OmpA/MotB domain protein (ZMO1354) in Zymomonas mobilis

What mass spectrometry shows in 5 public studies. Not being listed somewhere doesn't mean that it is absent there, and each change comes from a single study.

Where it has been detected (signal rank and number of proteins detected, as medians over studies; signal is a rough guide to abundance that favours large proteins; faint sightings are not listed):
cultured cells [rank 29 of 1500 (5 studies, 19 to 470)]

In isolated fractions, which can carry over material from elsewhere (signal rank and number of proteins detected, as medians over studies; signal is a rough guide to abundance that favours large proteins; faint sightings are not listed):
cultured cells, culture medium [rank 22 of 1200 (1 study)]

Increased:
15 mM NH4Cl added for 120 min vs N2-fixing control without ammonium — anaerobic minimal-medium cultures of Zymomonas mobilis ZM4 grown on glucose — 1.6x (n=2)

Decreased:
ammonium-limited shift to N2 fixation (1 h) vs ammonium-replete control at 1 h — anaerobic minimal-medium cultures of Zymomonas mobilis ZM4 grown on glucose — 1.8x (n=2)
ammonium-limited shift to N2 fixation (2 h) vs ammonium-replete control at 2 h — anaerobic minimal-medium cultures of Zymomonas mobilis ZM4 grown on glucose — 3.4x (n=2)